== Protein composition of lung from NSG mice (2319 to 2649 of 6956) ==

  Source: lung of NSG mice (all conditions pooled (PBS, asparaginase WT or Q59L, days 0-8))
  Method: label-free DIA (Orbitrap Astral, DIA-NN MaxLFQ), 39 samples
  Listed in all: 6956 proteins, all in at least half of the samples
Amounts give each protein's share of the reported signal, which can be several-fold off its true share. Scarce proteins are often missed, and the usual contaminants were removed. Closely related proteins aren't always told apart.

2319. Osbpl6 Oxysterol-binding protein-related protein 6: 58 ppm
2320. Taok3 Serine/threonine-protein kinase TAO3: 57 ppm
2321. Ube2r2 Ubiquitin-conjugating enzyme E2 R2: 57 ppm
2322. Ap3m1 AP-3 complex subunit mu-1: 57 ppm
2323. Pml Protein PML: 57 ppm
2324. Dsp Desmoplakin: 57 ppm
2325. Cask Peripheral plasma membrane protein CASK: 57 ppm
2326. Clybl Citramalyl-CoA lyase, mitochondrial: 57 ppm
2327. Pxn Paxillin: 57 ppm
2328. Stam Signal transducing adapter molecule 1: 57 ppm
2329. Wdfy1 WD repeat and FYVE domain-containing protein 1: 57 ppm
2330. Pawr PRKC apoptosis WT1 regulator protein: 57 ppm
2331. Srsf7 Serine/arginine-rich splicing factor 7: 57 ppm
2332. Mpp2 MAGUK p55 subfamily member 2: 57 ppm
2333. Wdr48 WD repeat-containing protein 48: 57 ppm
2334. Ctnnbl1 Beta-catenin-like protein 1: 57 ppm
2335. Snx7 Sorting nexin-7: 57 ppm
2336. Eif2a Eukaryotic translation initiation factor 2A: 57 ppm
2337. Ubtf Nucleolar transcription factor 1: 57 ppm
2338. Pklr Pyruvate kinase PKLR: 57 ppm
2339. Apof Apolipoprotein F: 57 ppm
2340. Gde1 Glycerophosphodiester phosphodiesterase 1: 57 ppm
2341. Fnbp1 Formin-binding protein 1: 57 ppm
2342. Tpd52 Tumor protein D52: 57 ppm
2343. Rmdn3 Regulator of microtubule dynamics protein 3: 57 ppm
2344. Slc30a7 Zinc transporter 7: 57 ppm
2345. Ttn Titin: 57 ppm
2346. Lsm2 U6 snRNA-associated Sm-like protein LSm2: 56 ppm
2347. Dnaja4 DnaJ homolog subfamily A member 4: 56 ppm
2348. Adprs ADP-ribosylhydrolase ARH3: 56 ppm
2349. Uck1 Uridine-cytidine kinase 1: 56 ppm
2350. Heg1 Protein HEG homolog 1: 56 ppm
2351. Pcna Proliferating cell nuclear antigen: 56 ppm
2352. Akap13 A-kinase anchor protein 13: 56 ppm
2353. Tap2 Antigen peptide transporter 2: 56 ppm
2354. Plxnb2 Plexin-B2: 56 ppm
2355. Shtn1 Shootin-1: 56 ppm
2356. Nit1 Deaminated glutathione amidase: 56 ppm
2357. Tmem11 Transmembrane protein 11, mitochondrial: 56 ppm
2358. Dab2 Disabled homolog 2: 56 ppm
2359. Arl2 ADP-ribosylation factor-like protein 2: 56 ppm
2360. Cpn2 Carboxypeptidase N subunit 2: 56 ppm
2361. Smu1 WD40 repeat-containing protein SMU1: 56 ppm
2362. Sh3bp4 SH3 domain-binding protein 4: 56 ppm
2363. Rab10 Ras-related protein Rab-10: 56 ppm
2364. Myo1g Unconventional myosin-Ig: 56 ppm
2365. Auh Methylglutaconyl-CoA hydratase, mitochondrial: 56 ppm
2366. Acox3 Peroxisomal acyl-coenzyme A oxidase 3: 56 ppm
2367. Gsdme Gasdermin-E: 56 ppm
2368. Rbm25 RNA-binding protein 25: 56 ppm
2369. Fam98b Protein FAM98B: 56 ppm
2370. Me2 NAD-dependent malic enzyme, mitochondrial: 56 ppm
2371. Pld4 5'-3' exonuclease PLD4: 56 ppm
2372. Hsdl2 Hydroxysteroid dehydrogenase-like protein 2: 56 ppm
2373. Gatd1 Glutamine amidotransferase-like class 1 domain-containing protein 1: 56 ppm
2374. Lrrc1 Leucine-rich repeat-containing protein 1: 56 ppm
2375. Tcaf2 TRPM8 channel-associated factor 2: 56 ppm
2376. Arhgap31 Rho GTPase-activating protein 31: 56 ppm
2377. Smarca2 SWI/SNF-related matrix-associated actin-dependent regulator of chromatin subfamily A member 2: 56 ppm
2378. Srprb Signal recognition particle receptor subunit beta: 56 ppm
2379. Spart Spartin: 56 ppm
2380. Nipsnap3b Protein NipSnap homolog 3B: 56 ppm
2381. Zfr Zinc finger RNA-binding protein: 56 ppm
2382. Add2 Beta-adducin: 55 ppm
2383. Acot4 Peroxisomal succinyl-coenzyme A thioesterase: 55 ppm
2384. Wdr37 WD repeat-containing protein 37: 55 ppm
2385. Eif1ax Eukaryotic translation initiation factor 1A, X-chromosomal: 55 ppm
2386. Fxr2 RNA-binding protein FXR2: 55 ppm
2387. Lnpep Leucyl-cystinyl aminopeptidase: 55 ppm
2388. Abcf2 ATP-binding cassette sub-family F member 2: 55 ppm
2389. Ccdc6 Coiled-coil domain-containing protein 6: 55 ppm
2390. Sh3bgrl2 SH3 domain-binding glutamic acid-rich-like protein 2: 55 ppm
2391. Ythdf3 YTH domain-containing family protein 3: 55 ppm
2392. Map1a Microtubule-associated protein 1A: 55 ppm
2393. Usp39 Ubiquitin carboxyl-terminal hydrolase 39: 55 ppm
2394. Lamtor3 Ragulator complex protein LAMTOR3: 55 ppm
2395. Pnn Pinin: 55 ppm
2396. Man2a1 Alpha-mannosidase 2: 55 ppm
2397. Sec24b SEC24 homolog B, COPII coat complex component: 55 ppm
2398. Hnrnpul1 Heterogeneous nuclear ribonucleoprotein U-like protein 1: 55 ppm
2399. Dhrs7b Dehydrogenase/reductase SDR family member 7B: 55 ppm
2400. Lmf1 Lipase maturation factor 1: 55 ppm
2401. Stk38 Serine/threonine-protein kinase 38: 55 ppm
2402. Slc25a13 Electrogenic aspartate/glutamate antiporter SLC25A13, mitochondrial: 55 ppm
2403. Amdhd2 N-acetylglucosamine-6-phosphate deacetylase: 55 ppm
2404. Timm8a1 Mitochondrial import inner membrane translocase subunit Tim8 A: 55 ppm
2405. Bet1l BET1-like protein: 55 ppm
2406. Nkx2-1 Homeobox protein Nkx-2.1: 55 ppm
2407. Pgm3 Phosphoacetylglucosamine mutase: 55 ppm
2408. Chm Rab proteins geranylgeranyltransferase component A 1: 54 ppm
2409. Mpi Mannose-6-phosphate isomerase: 54 ppm
2410. Dnm3 Dynamin-3: 54 ppm
2411. Rp2 Protein XRP2: 54 ppm
2412. Derl1 Derlin-1: 54 ppm
2413. Eipr1 EARP and GARP complex-interacting protein 1: 54 ppm
2414. Usp15 Ubiquitin carboxyl-terminal hydrolase 15: 54 ppm
2415. Ubqln2 Ubiquilin-2: 54 ppm
2416. Pdlim3 PDZ and LIM domain protein 3: 54 ppm
2417. Surf4 Surfeit locus protein 4: 54 ppm
2418. Pkp2 Plakophilin-2: 54 ppm
2419. Dapk2 Death-associated protein kinase 2: 54 ppm
2420. Dnajc13 DnaJ heat shock protein family (Hsp40) member C13: 54 ppm
2421. Lnpk Endoplasmic reticulum junction formation protein lunapark: 54 ppm
2422. Polr2b DNA-directed RNA polymerase II subunit RPB2: 54 ppm
2423. Camk2g Calcium/calmodulin-dependent protein kinase type II subunit gamma: 54 ppm
2424. Uba3 NEDD8-activating enzyme E1 catalytic subunit: 54 ppm
2425. Manf Mesencephalic astrocyte-derived neurotrophic factor: 54 ppm
2426. Spata18 Mitochondria-eating protein: 54 ppm
2427. Iqsec1 IQ motif and SEC7 domain-containing protein 1: 54 ppm
2428. Sec23b Protein transport protein Sec23B: 54 ppm
2429. Wipf1 WAS/WASL-interacting protein family member 1: 54 ppm
2430. Map2 Microtubule-associated protein 2: 54 ppm
2431. Hid1 Protein HID1: 54 ppm
2432. Nlrx1 NLR family member X1: 54 ppm
2433. Vwa8 von Willebrand factor A domain-containing protein 8: 54 ppm
2434. Plcg1 1-phosphatidylinositol 4,5-bisphosphate phosphodiesterase gamma-1: 54 ppm
2435. Fnta Protein farnesyltransferase/geranylgeranyltransferase type-1 subunit alpha: 54 ppm
2436. Hexa Beta-hexosaminidase subunit alpha: 54 ppm
2437. Npr3 Atrial natriuretic peptide receptor 3: 54 ppm
2438. Acvrl1 Activin receptor type-1-like: 53 ppm
2439. Stoml2 Stomatin-like protein 2, mitochondrial: 53 ppm
2440. Dnajb1 DnaJ homolog subfamily B member 1: 53 ppm
2441. Herc4 Probable E3 ubiquitin-protein ligase HERC4: 53 ppm
2442. Fyco1 FYVE and coiled-coil domain-containing protein 1: 53 ppm
2443. Mtrex Exosome RNA helicase MTR4: 53 ppm
2444. Lrrc8a Volume-regulated anion channel subunit LRRC8A: 53 ppm
2445. Mri1 Methylthioribose-1-phosphate isomerase: 53 ppm
2446. Lcmt1 Leucine carboxyl methyltransferase 1: 53 ppm
2447. Apod Apolipoprotein D: 53 ppm
2448. Skic2 Superkiller complex protein 2: 53 ppm
2449. Reck Reversion-inducing cysteine-rich protein with Kazal motifs: 53 ppm
2450. Pds5a Sister chromatid cohesion protein PDS5 homolog A: 53 ppm
2451. As3mt Arsenite methyltransferase: 53 ppm
2452. Nsun2 RNA cytosine C(5)-methyltransferase NSUN2: 53 ppm
2453. Srp72 Signal recognition particle subunit SRP72: 53 ppm
2454. Gcc2 GRIP and coiled-coil domain-containing protein 2: 53 ppm
2455. U2af1 Splicing factor U2AF 35 kDa subunit: 53 ppm
2456. Usp10 Ubiquitin carboxyl-terminal hydrolase 10: 53 ppm
2457. Tshz1 Teashirt homolog 1: 53 ppm
2458. Man2c1 Alpha-mannosidase 2C1: 53 ppm
2459. Edc4 Enhancer of mRNA-decapping protein 4: 53 ppm
2460. Gp1bb Platelet glycoprotein Ib beta chain: 53 ppm
2461. Tubgcp6 Gamma-tubulin complex component 6: 53 ppm
2462. Nipsnap1 Protein NipSnap homolog 1: 53 ppm
2463. Eif4g3 Eukaryotic translation initiation factor 4 gamma 3: 53 ppm
2464. Ganc Neutral alpha-glucosidase C: 52 ppm
2465. Cstf2 Cleavage stimulation factor subunit 2: 52 ppm
2466. Echdc2 Enoyl-CoA hydratase domain-containing protein 2, mitochondrial: 52 ppm
2467. Hnmt Histamine N-methyltransferase: 52 ppm
2468. Rab23 Ras-related protein Rab-23: 52 ppm
2469. Wdr45b WD repeat domain phosphoinositide-interacting protein 3: 52 ppm
2470. Baz1b Tyrosine-protein kinase BAZ1B: 52 ppm
2471. Cpsf3 Cleavage and polyadenylation specificity factor subunit 3: 52 ppm
2472. Trnt1 CCA tRNA nucleotidyltransferase 1, mitochondrial: 52 ppm
2473. L3hypdh Trans-L-3-hydroxyproline dehydratase: 52 ppm
2474. C8a Complement component C8 alpha chain: 52 ppm
2475. Hectd3 E3 ubiquitin-protein ligase HECTD3: 52 ppm
2476. Lancl2 LanC-like protein 2: 52 ppm
2477. Tcirg1 V-type proton ATPase subunit a: 52 ppm
2478. Rgs10 Regulator of G-protein signaling 10: 52 ppm
2479. Slc25a22 Mitochondrial glutamate carrier 1: 52 ppm
2480. Ces1 Liver carboxylesterase 1: 52 ppm
2481. Exoc1 Exocyst complex component 1: 52 ppm
2482. Ifit3 Interferon-induced protein with tetratricopeptide repeats 3: 52 ppm
2483. Stx12 Syntaxin-12: 52 ppm
2484. Inpp5d Phosphatidylinositol 3,4,5-trisphosphate 5-phosphatase 1: 52 ppm
2485. Bcl2l1 Bcl-2-like protein 1: 52 ppm
2486. Aass Alpha-aminoadipic semialdehyde synthase, mitochondrial: 52 ppm
2487. P2rx4 P2X purinoceptor 4: 52 ppm
2488. Ndrg3 Protein NDRG3: 52 ppm
2489. Apoc3 Apolipoprotein C-III: 52 ppm
2490. Sgce Epsilon-sarcoglycan: 52 ppm
2491. Slfn5 Schlafen family member 5: 52 ppm
2492. Brk1 Protein BRICK1: 52 ppm
2493. Atp6ap2 Renin receptor: 52 ppm
2494. Trappc12 Trafficking protein particle complex subunit 12: 52 ppm
2495. Ca8 Carbonic anhydrase-related protein: 52 ppm
2496. Jagn1 Protein jagunal homolog 1: 52 ppm
2497. Mapk12 Mitogen-activated protein kinase 12: 52 ppm
2498. Fkbp15 FK506-binding protein 15: 52 ppm
2499. Flt1 Vascular endothelial growth factor receptor 1: 52 ppm
2500. Snrpb Small nuclear ribonucleoprotein-associated protein B: 52 ppm
2501. Kif1c Kinesin-like protein KIF1C: 52 ppm
2502. Hsdl1 Inactive hydroxysteroid dehydrogenase-like protein 1: 51 ppm
2503. Lsm14a Protein LSM14 homolog A: 51 ppm
2504. Rab3gap2 Rab3 GTPase-activating protein non-catalytic subunit: 51 ppm
2505. Slc43a1 Large neutral amino acids transporter small subunit 3: 51 ppm
2506. Fcer1g High affinity immunoglobulin epsilon receptor subunit gamma: 51 ppm
2507. Stx5 Syntaxin-5: 51 ppm
2508. Rbm12 RNA-binding protein 12: 51 ppm
2509. Osbpl8 Oxysterol-binding protein-related protein 8: 51 ppm
2510. Mospd2 Motile sperm domain-containing protein 2: 51 ppm
2511. Dnajb2 DnaJ homolog subfamily B member 2: 51 ppm
2512. Cttnbp2nl CTTNBP2 N-terminal-like protein: 51 ppm
2513. Ptprf Receptor-type tyrosine-protein phosphatase F: 51 ppm
2514. Ncf4 Neutrophil cytosol factor 4: 51 ppm
2515. Rpp30 Ribonuclease P protein subunit p30: 51 ppm
2516. Dip2b Disco-interacting protein 2 homolog B: 51 ppm
2517. Nrdc Nardilysin: 51 ppm
2518. Bola1 BolA-like protein 1: 51 ppm
2519. Pkn2 Serine/threonine-protein kinase N2: 51 ppm
2520. Edc3 Enhancer of mRNA-decapping protein 3: 51 ppm
2521. Ncbp1 Nuclear cap-binding protein subunit 1: 51 ppm
2522. Dab2ip Disabled homolog 2-interacting protein: 51 ppm
2523. Cmtm6 CKLF-like MARVEL transmembrane domain-containing protein 6: 51 ppm
2524. Dysf Dysferlin: 51 ppm
2525. Uba6 Ubiquitin-like modifier-activating enzyme 6: 51 ppm
2526. Cpsf7 Cleavage and polyadenylation specificity factor subunit 7: 51 ppm
2527. Slc25a20 Mitochondrial carnitine/acylcarnitine carrier protein: 51 ppm
2528. Ssrp1 FACT complex subunit SSRP1: 51 ppm
2529. Galt Galactose-1-phosphate uridylyltransferase: 51 ppm
2530. Dnajc1 DnaJ homolog subfamily C member 1: 51 ppm
2531. Hagh Hydroxyacylglutathione hydrolase, mitochondrial: 51 ppm
2532. Mapre2 Microtubule-associated protein RP/EB family member 2: 51 ppm
2533. Cdkn1b Cyclin-dependent kinase inhibitor 1B: 51 ppm
2534. Prpf6 Pre-mRNA-processing factor 6: 51 ppm
2535. Xrcc6 X-ray repair cross-complementing protein 6: 51 ppm
2536. Vamp7 Vesicle-associated membrane protein 7: 51 ppm
2537. Trappc8 Trafficking protein particle complex 8: 51 ppm
2538. Rpl23 Large ribosomal subunit protein uL14: 51 ppm
2539. Map3k20 Mitogen-activated protein kinase kinase kinase 20: 51 ppm
2540. Myo5a Unconventional myosin-Va: 51 ppm
2541. Pdxdc1 Pyridoxal-dependent decarboxylase domain-containing protein 1: 51 ppm
2542. Pdk1 [Pyruvate dehydrogenase (acetyl-transferring)] kinase isozyme 1, mitochondrial: 50 ppm
2543. Hdac2 Histone deacetylase 2: 50 ppm
2544. Srpra Signal recognition particle receptor subunit alpha: 50 ppm
2545. Acy1 Aminoacylase-1: 50 ppm
2546. Trappc4 Trafficking protein particle complex subunit 4: 50 ppm
2547. Snrpd3 Small nuclear ribonucleoprotein Sm D3: 50 ppm
2548. Ccny Cyclin-Y: 50 ppm
2549. Nqo2 Ribosyldihydronicotinamide dehydrogenase [quinone]: 50 ppm
2550. Ndufaf2 NADH dehydrogenase [ubiquinone] 1 alpha subcomplex assembly factor 2: 50 ppm
2551. Pip4k2c Phosphatidylinositol 5-phosphate 4-kinase type-2 gamma: 50 ppm
2552. Tomm70 Mitochondrial import receptor subunit TOM70: 50 ppm
2553. Agpat1 1-acyl-sn-glycerol-3-phosphate acyltransferase alpha: 50 ppm
2554. Ric8a Chaperone Ric-8A: 50 ppm
2555. Arhgap17 Rho GTPase-activating protein 17: 50 ppm
2556. Cnst Consortin: 50 ppm
2557. Ndufa5 NADH dehydrogenase [ubiquinone] 1 alpha subcomplex subunit 5: 50 ppm
2558. Sacs Sacsin: 50 ppm
2559. Hck Tyrosine-protein kinase HCK: 50 ppm
2560. Mndal Myeloid cell nuclear differentiation antigen-like protein: 50 ppm
2561. Yipf6 Protein YIPF6: 50 ppm
2562. Kif14 Kinesin-like protein KIF14: 50 ppm
2563. Vsnl1 Visinin-like protein 1: 50 ppm
2564. Arpin Arpin: 50 ppm
2565. Fmod Fibromodulin: 50 ppm
2566. Pde6d Retinal rod rhodopsin-sensitive cGMP 3',5'-cyclic phosphodiesterase subunit delta: 50 ppm
2567. Scrn2 Secernin-2: 50 ppm
2568. Gls Glutaminase kidney isoform, mitochondrial: 50 ppm
2569. Cox7a2l Cytochrome c oxidase subunit 7A2-like, mitochondrial: 50 ppm
2570. Pmpca Mitochondrial-processing peptidase subunit alpha: 50 ppm
2571. Syk Tyrosine-protein kinase SYK: 50 ppm
2572. Ilvbl 2-hydroxyacyl-CoA lyase 2: 50 ppm
2573. Pkn1 Serine/threonine-protein kinase N1: 50 ppm
2574. Tmem126a Transmembrane protein 126A: 50 ppm
2575. Cct6b T-complex protein 1 subunit zeta-2: 50 ppm
2576. Npl N-acetylneuraminate lyase: 50 ppm
2577. Ugdh UDP-glucose 6-dehydrogenase: 50 ppm
2578. Txndc12 Thioredoxin domain-containing protein 12: 50 ppm
2579. Ppp3r1 Calcineurin subunit B type 1: 49 ppm
2580. Chi3l1 Chitinase-3-like protein 1: 49 ppm
2581. Fgd5 FYVE, RhoGEF and PH domain-containing protein 5: 49 ppm
2582. Gripap1 GRIP1-associated protein 1: 49 ppm
2583. Rpl19 Large ribosomal subunit protein eL19: 49 ppm
2584. Pigs GPI-anchor transamidase component PIGS: 49 ppm
2585. Nup88 Nuclear pore complex protein Nup88: 49 ppm
2586. Plxna1 Plexin-A1: 49 ppm
2587. Patj InaD-like protein: 49 ppm
2588. Tnpo3 Transportin-3: 49 ppm
2589. Adprh ADP-ribosylhydrolase ARH1: 49 ppm
2590. Dkc1 H/ACA ribonucleoprotein complex subunit DKC1: 49 ppm
2591. F12 Coagulation factor XII: 49 ppm
2592. Gba1 Lysosomal acid glucosylceramidase: 49 ppm
2593. Dnm1 Dynamin-1: 49 ppm
2594. Rheb GTP-binding protein Rheb: 49 ppm
2595. Cfdp1 Craniofacial development protein 1: 49 ppm
2596. Stam2 Signal transducing adapter molecule 2: 49 ppm
2597. Itsn1 Intersectin-1: 49 ppm
2598. Lman2l VIP36-like protein: 49 ppm
2599. Nova1 RNA-binding protein Nova-1: 49 ppm
2600. Ubxn7 UBX domain-containing protein 7: 49 ppm
2601. Llgl1 Lethal(2) giant larvae protein homolog 1: 49 ppm
2602. Tbc1d2b TBC1 domain family member 2B: 49 ppm
2603. Poglut1 Protein O-glucosyltransferase 1: 49 ppm
2604. Ldah Lipid droplet-associated hydrolase: 49 ppm
2605. Jpt2 Jupiter microtubule associated homolog 2: 49 ppm
2606. Tom1 Target of Myb1 membrane trafficking protein: 49 ppm
2607. Psph Phosphoserine phosphatase: 49 ppm
2608. Fmnl2 Formin-like protein 2: 49 ppm
2609. P2rx7 P2X purinoceptor 7: 49 ppm
2610. Smpd2 Sphingomyelin phosphodiesterase 2: 48 ppm
2611. Magohb Protein mago nashi homolog 2: 48 ppm
2612. Pcbd1 Pterin-4-alpha-carbinolamine dehydratase: 48 ppm
2613. Bola2 BolA-like protein 2: 48 ppm
2614. Odad1 Outer dynein arm-docking complex subunit 1: 48 ppm
2615. Ik Protein Red: 48 ppm
2616. Eogt EGF domain-specific O-linked N-acetylglucosamine transferase: 48 ppm
2617. Scrn1 Secernin-1: 48 ppm
2618. Scrib Protein scribble homolog: 48 ppm
2619. Fech Ferrochelatase, mitochondrial: 48 ppm
2620. Col15a1 Collagen alpha-1(XV) chain: 48 ppm
2621. Sbf1 Myotubularin-related protein 5: 48 ppm
2622. Trappc11 Trafficking protein particle complex subunit 11: 48 ppm
2623. Caskin2 Caskin-2: 48 ppm
2624. Pnpla8 Calcium-independent phospholipase A2-gamma: 48 ppm
2625. Wipi2 WD repeat domain phosphoinositide-interacting protein 2: 48 ppm
2626. Supt5h Transcription elongation factor SPT5: 48 ppm
2627. Agap1 Arf-GAP with GTPase, ANK repeat and PH domain-containing protein 1: 48 ppm
2628. Mapkapk2 MAP kinase-activated protein kinase 2: 48 ppm
2629. Kyat3 Kynurenine--oxoglutarate transaminase 3: 48 ppm
2630. Arhgef11 Rho guanine nucleotide exchange factor 11: 48 ppm
2631. Ifih1 Interferon-induced helicase C domain-containing protein 1: 48 ppm
2632. Pacs2 Phosphofurin acidic cluster sorting protein 2: 48 ppm
2633. Luc7l3 Luc7-like protein 3: 48 ppm
2634. Pam Peptidyl-glycine alpha-amidating monooxygenase: 48 ppm
2635. Stub1 E3 ubiquitin-protein ligase CHIP: 48 ppm
2636. Wdr36 WD repeat domain 36: 48 ppm
2637. Nelfcd Negative elongation factor D: 48 ppm
2638. Man1a1 Mannosyl-oligosaccharide 1,2-alpha-mannosidase IA: 48 ppm
2639. Slc4a2 Anion exchange protein 2: 48 ppm
2640. Msi2 RNA-binding protein Musashi homolog 2: 48 ppm
2641. Lrba Lipopolysaccharide-responsive and beige-like anchor protein: 48 ppm
2642. Ecpas Proteasome adapter and scaffold protein ECM29: 48 ppm
2643. Tgfb1 Transforming growth factor beta-1 proprotein: 48 ppm
2644. Cdk11b Cyclin-dependent kinase 11B: 48 ppm
2645. Cops8 COP9 signalosome complex subunit 8: 48 ppm
2646. Stx4 Syntaxin-4: 48 ppm
2647. Baiap2 BAR/IMD domain-containing adapter protein 2: 48 ppm
2648. Otud7b OTU domain-containing protein 7B: 48 ppm
2649. Hip1r Huntingtin-interacting protein 1-related protein: 48 ppm